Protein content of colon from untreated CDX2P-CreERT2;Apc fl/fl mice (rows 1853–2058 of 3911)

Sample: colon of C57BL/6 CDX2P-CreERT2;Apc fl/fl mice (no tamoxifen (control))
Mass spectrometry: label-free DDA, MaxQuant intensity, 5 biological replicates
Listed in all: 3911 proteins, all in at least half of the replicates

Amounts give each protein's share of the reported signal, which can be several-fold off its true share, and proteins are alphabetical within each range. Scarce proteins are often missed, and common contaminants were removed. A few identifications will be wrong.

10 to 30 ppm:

| gene | protein |
| --- | --- |
| Abhd11 | sn-1-specific diacylglycerol lipase ABHD11 |
| Abi1 | Abl interactor 1 |
| Acbd3 | Golgi resident protein GCP60 |
| Acot13 | Acyl-coenzyme A thioesterase 13 |
| Acp1 | Low molecular weight phosphotyrosine protein phosphatase |
| Actbl2 | Beta-actin-like protein 2 |
| Akr1e2 | 1,5-anhydro-D-fructose reductase |
| Alcam | CD166 antigen |
| Ap1g2 | AP-1 complex subunit gamma-like 2 |
| Ap1s1 | AP-1 complex subunit sigma-1A |
| Ap2s1 | AP-2 complex subunit sigma |
| Apoe | Apolipoprotein E |
| Arpc5l | Actin-related protein 2/3 complex subunit 5-like protein |
| Arrb1 | Beta-arrestin-1 |
| Atl2 | Atlastin-2 |
| Atp13a1 | Endoplasmic reticulum transmembrane helix translocase |
| Atp6v0c | V-type proton ATPase 16 kDa proteolipid subunit c |
| Atp6v0d1 | V-type proton ATPase subunit d 1 |
| Atp6v1c1 | V-type proton ATPase subunit C 1 |
| Atp7a | Copper-transporting ATPase 1 |
| B4galnt1 | Beta-1,4 N-acetylgalactosaminyltransferase 1 |
| C1galt1 | Glycoprotein-N-acetylgalactosamine 3-beta-galactosyltransferase 1 |
| Ca4 | Carbonic anhydrase 4 |
| Cbr4 | 3-oxoacyl-[acyl-carrier-protein] reductase |
| Cbx5 | Chromobox protein homolog 5 |
| Ccar1 | Cell division cycle and apoptosis regulator protein 1 |
| Cd82 | CD82 antigen |
| Cdh13 | Cadherin-13 |
| Cdk1 | Cyclin-dependent kinase 1 |
| Cds2 | Phosphatidate cytidylyltransferase 2 |
| Celf1 | CUGBP Elav-like family member 1 |
| Ces2a | Pyrethroid hydrolase Ces2a |
| Cfd | Complement factor D |
| Cfdp1 | Craniofacial development protein 1 |
| Chgb | Secretogranin-1 |
| Chmp1a | Charged multivesicular body protein 1a |
| Ciapin1 | Anamorsin |
| Cnot1 | CCR4-NOT transcription complex subunit 1 |
| Col18a1 | Collagen alpha-1(XVIII) chain |
| Cops5 | COP9 signalosome complex subunit 5 |
| Cops6 | COP9 signalosome complex subunit 6 |
| Coro7 | Coronin-7 |
| Cpsf6 | Cleavage and polyadenylation specificity factor subunit 6 |
| Crnkl1 | Crooked neck-like protein 1 |
| Csad | Cysteine sulfinic acid decarboxylase |
| Csk | Tyrosine-protein kinase CSK |
| Csnk2a2 | Casein kinase II subunit alpha' |
| Ctps1 | CTP synthase 1 |
| Ctsl | Procathepsin L |
| Cybc1 | Cytochrome b-245 chaperone 1 |
| Czib | CXXC motif containing zinc binding protein |
| Dad1 | Dolichyl-diphosphooligosaccharide--protein glycosyltransferase subunit DAD1 |
| Ddx19a | ATP-dependent RNA helicase DDX19A |
| Ddx3y | ATP-dependent RNA helicase DDX3Y |
| Ddx46 | Probable ATP-dependent RNA helicase DDX46 |
| Dera | Deoxyribose-phosphate aldolase |
| Dhrs11 | Dehydrogenase/reductase SDR family member 11 |
| Dnajb4 | DnaJ homolog subfamily B member 4 |
| Dnajc7 | DnaJ homolog subfamily C member 7 |
| Dock7 | Dedicator of cytokinesis protein 7 |
| Eci2 | Enoyl-CoA delta isomerase 2 |
| Edc4 | Enhancer of mRNA-decapping protein 4 |
| Eefsec | Selenocysteine-specific elongation factor |
| Eif3j1/Eif3j2 | Eukaryotic translation initiation factor 3 subunit J-A |
| Eral1 | GTPase Era, mitochondrial |
| Fam114a1 | Protein Noxp20 |
| Fblim1 | Filamin-binding LIM protein 1 |
| Fen1 | Flap endonuclease 1 |
| Fis1 | Mitochondrial fission 1 protein |
| Frmd8 | FERM domain-containing protein 8 |
| Fscn1 | Fascin |
| Fuca1 | Tissue alpha-L-fucosidase |
| Fut2 | Galactoside alpha-(1,2)-fucosyltransferase 2 |
| Galk1 | Galactokinase |
| Galk2 | N-acetylgalactosamine kinase |
| Gbp7 | Guanylate-binding protein 7 |
| Gfm1 | Elongation factor G, mitochondrial |
| Glul | Glutamine synthetase |
| Golga2 | Golgin subfamily A member 2 |
| Golph3 | Golgi phosphoprotein 3 |
| Gps1 | COP9 signalosome complex subunit 1 |
| Grn | Progranulin |
| Gsdmc | Gasdermin-C |
| Gsk3b | Glycogen synthase kinase-3 beta |
| Gsta3 | Glutathione S-transferase A3 |
| Gstz1 | Maleylacetoacetate isomerase |
| Hcls1 | Hematopoietic lineage cell-specific protein |
| Hdac2 | Histone deacetylase 2 |
| Hdhd2 | Haloacid dehalogenase-like hydrolase domain-containing protein 2 |
| Heph | Hephaestin |
| Hid1 | Protein HID1 |
| Hmga1 | High mobility group protein HMG-I/HMG-Y |
| Hmgb3 | High mobility group protein B3 |
| Hspa2 | Heat shock-related 70 kDa protein 2 |
| Hspa4l | Heat shock 70 kDa protein 4L |
| Ighv1-72/Ighv1-62-3 | Ig heavy chain V region 1-72 |
| Kpna2 | Importin subunit alpha-1 |
| Kpna4 | Importin subunit alpha-3 |
| L1cam | Neural cell adhesion molecule L1 |
| Ldb3 | LIM domain-binding protein 3 |
| Lgals7 | Galectin-7 |
| Lsm2 | U6 snRNA-associated Sm-like protein LSm2 |
| Lsm6 | U6 snRNA-associated Sm-like protein LSm6 |
| Luc7l2 | Putative RNA-binding protein Luc7-like 2 |
| M6pr | Cation-dependent mannose-6-phosphate receptor |
| Map2k4 | Dual specificity mitogen-activated protein kinase kinase 4 |
| Mavs | Mitochondrial antiviral-signaling protein |
| Mdp1 | Magnesium-dependent phosphatase 1 |
| Micos10 | MICOS complex subunit Mic10 |
| Micu1 | Calcium uptake protein 1, mitochondrial |
| Mob4 | MOB-like protein phocein |
| Mprip | Myosin phosphatase Rho-interacting protein |
| Mrpl12 | Large ribosomal subunit protein bL12m |
| Mrps35 | Small ribosomal subunit protein mS35 |
| Mtnd1 | NADH-ubiquinone oxidoreductase chain 1 |
| Mtnd4 | NADH-ubiquinone oxidoreductase chain 4 |
| Mvd | Diphosphomevalonate decarboxylase |
| Myadm | Myeloid-associated differentiation marker |
| Myg1 | MYG1 exonuclease |
| Myh1 | Myosin-1 |
| Nae1 | NEDD8-activating enzyme E1 regulatory subunit |
| Napg | Gamma-soluble NSF attachment protein |
| Ncam1 | Neural cell adhesion molecule 1 |
| Nceh1 | Neutral cholesterol ester hydrolase 1 |
| Ndufb3 | NADH dehydrogenase [ubiquinone] 1 beta subcomplex subunit 3 |
| Nif3l1 | NIF3-like protein 1 |
| Npl | N-acetylneuraminate lyase |
| Nqo2 | Ribosyldihydronicotinamide dehydrogenase [quinone] |
| Nucks1 | Nuclear ubiquitous casein and cyclin-dependent kinase substrate 1 |
| Nudcd1 | NudC domain-containing protein 1 |
| Nudt2 | Bis(5'-nucleosyl)-tetraphosphatase [asymmetrical] |
| P01638 | Ig kappa chain V-V region L6 |
| Pcmt1 | Protein-L-isoaspartate(D-aspartate) O-methyltransferase |
| Pdap1 | 28 kDa heat- and acid-stable phosphoprotein |
| Pgam2 | Phosphoglycerate mutase 2 |
| Pmpcb | Mitochondrial-processing peptidase subunit beta |
| Pnn | Pinin |
| Ppl | Periplakin |
| Ppme1 | Protein phosphatase methylesterase 1 |
| Ppp1r14a | Protein phosphatase 1 regulatory subunit 14A |
| Ppp1r2 | Protein phosphatase inhibitor 2 |
| Ppp3ca | Protein phosphatase 3 catalytic subunit alpha |
| Prkab1 | 5'-AMP-activated protein kinase subunit beta-1 |
| Prkaca | cAMP-dependent protein kinase catalytic subunit alpha |
| Prpf31 | U4/U6 small nuclear ribonucleoprotein Prp31 |
| Psmb5 | Proteasome subunit beta type-5 |
| Psmd9 | 26S proteasome non-ATPase regulatory subunit 9 |
| Ptcd3 | Small ribosomal subunit protein mS39 |
| Ptgfrn | Prostaglandin F2 receptor negative regulator |
| Ptp4a2 | Protein tyrosine phosphatase type IVA 2 |
| Ptprc | Receptor-type tyrosine-protein phosphatase C |
| Ptrh2 | Peptidyl-tRNA hydrolase 2, mitochondrial |
| Rab25 | Ras-related protein Rab-25 |
| Rab35 | Ras-related protein Rab-35 |
| Rap1a | Ras-related protein Rap-1A |
| Raver1 | Ribonucleoprotein PTB-binding 1 |
| Rigi | Antiviral innate immune response receptor RIG-I |
| Rnaset2b/Rnaset2a | Ribonuclease T2-B |
| S100a16 | Protein S100-A16 |
| S100a4 | Protein S100-A4 |
| Sbds | Ribosome maturation protein SBDS |
| Scamp1 | Secretory carrier-associated membrane protein 1 |
| Scamp2 | Secretory carrier-associated membrane protein 2 |
| Sec24a | Protein transport protein Sec24A |
| Sec63 | Translocation protein SEC63 homolog |
| Selenof | Selenoprotein F |
| Sigmar1 | Sigma non-opioid intracellular receptor 1 |
| Skic8 | Superkiller complex protein 8 |
| Skp1 | S-phase kinase-associated protein 1 |
| Slk | STE20-like serine/threonine-protein kinase |
| Smap1 | Stromal membrane-associated protein 1 |
| Smarca4 | SWI/SNF-related matrix-associated actin-dependent regulator of chromatin subfamily A member 4 |
| Sncg | Gamma-synuclein |
| Snw1 | SNW domain-containing protein 1 |
| Sptlc1 | Serine palmitoyltransferase 1 |
| Srm | Spermidine synthase |
| Srpra | Signal recognition particle receptor subunit alpha |
| Srsf10 | Serine/arginine-rich splicing factor 10 |
| St14 | Suppressor of tumorigenicity 14 protein homolog |
| Stom | Stomatin |
| Susd2 | Sushi domain-containing protein 2 |
| Synj2bp | Synaptojanin-2-binding protein |
| Sypl1 | Synaptophysin-like protein 1 |
| Tax1bp3 | Tax1-binding protein 3 |
| Tbcd | Tubulin-specific chaperone D |
| Tcerg1 | Transcription elongation regulator 1 |
| Tep1 | Telomerase protein component 1 |
| Tgoln1/Tgoln2 | Trans-Golgi network integral membrane protein 1 |
| Tiprl | TIP41-like protein |
| Tm9sf1 | Transmembrane 9 superfamily member 1 |
| Tmco1 | Calcium load-activated calcium channel |
| Tmem254 | Transmembrane protein 254 |
| Tmem33 | Transmembrane protein 33 |
| Tram1 | Translocating chain-associated membrane protein 1 |
| Trim31 | E3 ubiquitin-protein ligase TRIM31 |
| Trp53i11 | Tumor protein p53-inducible protein 11 |
| Tubb3 | Tubulin beta-3 chain |
| Uap1l1 | UDP-N-acetylhexosamine pyrophosphorylase-like protein 1 |
| Ubl5 | Ubiquitin-like protein 5 |
| Vac14 | Protein VAC14 homolog |
| Wbp11 | WW domain-binding protein 11 |
| Wdr77 | Methylosome protein WDR77 |
| Xpo5 | Exportin-5 |
| Ykt6 | Synaptobrevin homolog YKT6 |
| Ythdf3 | YTH domain-containing family protein 3 |
| Zdbf2 | DBF4-type zinc finger-containing protein 2 homolog |